**Rattus norvegicus C-Jun-amino-terminal kinase-interacting protein 4 (Spag9)**

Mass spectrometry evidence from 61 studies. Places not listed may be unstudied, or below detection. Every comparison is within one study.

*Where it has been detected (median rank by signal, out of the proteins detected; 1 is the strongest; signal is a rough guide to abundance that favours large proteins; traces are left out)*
neurointermediate lobe of pituitary: rank 670 of 7400 (2 studies, 520 to 810)
cardiomyocytes: rank 900 of 4200 (2 studies, 650 to 1100)
INS-1 cells: rank 1000 of 5000 (1 study)
heart left ventricle: rank 860 of 3300 (4 studies, 63 to 1700)
cardiac fibroblasts: rank 790 of 2800 (1 study)
left ventricle: rank 1100 of 5400 (1 study)
right atrium: rank 1200 of 5700 (1 study)
right ventricle: rank 1200 of 5300 (1 study)
oligodendrocyte precursor cells: rank 960 of 3400 (1 study)
medial prefrontal cortex: rank 1100 of 4500 (1 study)
left atrium: rank 1300 of 5600 (1 study)
bone marrow mesenchymal stromal cells: rank 1600 of 7300 (1 study)
NR8383 cells: rank 1500 of 6000 (1 study)
lung: rank 1800 of 7600 (2 studies, 1700 to 1800)
cultured neuronal cells: rank 1700 of 6300 (1 study)
hippocampus: rank 1700 of 5200 (6 studies, 900 to 2800)
primitive heart tube: rank 1900 of 7100 (1 study)
RCS cells: rank 1300 of 3400 (1 study)
cortical neurons: rank 1600 of 4700 (1 study)
frontal cortex: rank 1900 of 5800 (2 studies, 1100 to 2700)
kidney: rank 2100 of 7300 (3 studies, 1900 to 2700)
heart: rank 1700 of 4400 (7 studies, 650 to 2800)
R28 cells: rank 1700 of 4200 (1 study)
nucleus accumbens: rank 2000 of 5900 (2 studies, 1400 to 2500)
brain: rank 1600 of 3900 (3 studies, 1400 to 2600)
glomerulus: rank 2100 of 6200 (1 study)
cerebral cortex: rank 1700 of 3900 (1 study)
INS-1E cells: rank 2700 of 10000 (1 study)
spermatids: rank 2000 of 4200 (1 study)
heart primordium: rank 2600 of 7200 (1 study)
medial amygdala: rank 2000 of 4500 (1 study)
kidney tubules: rank 2400 of 5900 (1 study)
PC12 cells: rank 1900 of 3700 (2 studies, 1500 to 2300)
liver: rank 2000 of 3900 (6 studies, 1700 to 2400)
trigeminal ganglion: rank 2300 of 4800 (1 study)
submandibular gland: rank 2300 of 4700 (1 study)
astrocytes: rank 2000 of 3700 (1 study)
cerebellar white matter: rank 2300 of 4900 (1 study)
spinal cord: rank 2800 of 6700 (2 studies, 1500 to 4000)
cerebellum molecular layer: rank 2400 of 5100 (1 study)
spermatocytes: rank 2300 of 4300 (1 study)
thymus: rank 2200 of 3800 (1 study)
neocortex: rank 2100 of 3300 (1 study)
testis: rank 2900 of 5600 (1 study)
skeletal muscle: rank 2300 of 3400 (1 study)
Sertoli cells: rank 2600 of 4400 (1 study)

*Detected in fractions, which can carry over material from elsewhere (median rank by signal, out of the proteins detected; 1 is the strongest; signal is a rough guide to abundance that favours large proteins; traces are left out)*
L6 myoblasts, membranes: rank 330 of 6200 (1 study)
INS-1E cells, cytoplasm: rank 1300 of 6800 (1 study)
frontal cortex, synaptosomes: rank 1300 of 6700 (1 study)

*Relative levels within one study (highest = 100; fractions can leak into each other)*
fractions of INS-1E cells: cytoplasm 100, whole 29, nucleus 8, membranes 4

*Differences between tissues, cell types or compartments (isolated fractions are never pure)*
Rattus norvegicus | cardiac fibroblasts vs cardiomyocytes | 1.7x higher (n=3)
Rattus norvegicus INS-1E cells | cytoplasm vs total lysate | 2.5x higher (n=3)
Rattus norvegicus INS-1E cells | membrane fraction vs total lysate | 9.4x lower (n=3)
Rattus norvegicus INS-1E cells | nucleus vs total lysate | 3.5x lower (n=3)
Rattus norvegicus | testis vs kidney | 1.6x lower (n=4)

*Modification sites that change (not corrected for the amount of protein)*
S242 phosphorylation (E9PSJ4): differentiated rat L6 myotubes | DNP vs untreated | 4.7x higher (n=4)
S242 phosphorylation (E9PSJ4): differentiated rat L6 myotubes | aripiprazole vs untreated | 4.3x higher (n=4)
S242 phosphorylation (E9PSJ4): differentiated rat L6 myotubes | hyperosmotic stress vs untreated | 3.2x higher (n=3)
S245 phosphorylation (E9PSJ4): differentiated rat L6 myotubes | hyperosmotic stress vs untreated | 2.1x higher (n=3)
S254 phosphorylation (E9PSJ4): differentiated rat L6 myotubes | hyperosmotic stress vs untreated | 2.6x lower (n=3)
S258 phosphorylation (E9PSJ4): differentiated rat L6 myotubes | aripiprazole vs untreated | 1.5x higher (n=4)
S363 and/or T365 phosphorylation (A0A0G2K6E8): differentiated rat L6 myotubes | hyperosmotic stress vs untreated | 2x higher (n=3)
S598 phosphorylation (A0A0G2K6E8): differentiated rat L6 myotubes | hyperosmotic stress vs untreated | 4x higher (n=3)
S819 phosphorylation (A0A0G2K6E8): differentiated rat L6 myotubes | hyperosmotic stress vs untreated | 1.9x higher (n=3)
T244 phosphorylation (E9PSJ4): differentiated rat L6 myotubes | aripiprazole vs untreated | 3.4x higher (n=4)
T244 phosphorylation (E9PSJ4): differentiated rat L6 myotubes | hyperosmotic stress vs untreated | 2.1x higher (n=3)
T307 and/or S314 phosphorylation (A0A0G2K6E8): differentiated rat L6 myotubes | hyperosmotic stress vs untreated | 4.3x lower (n=3)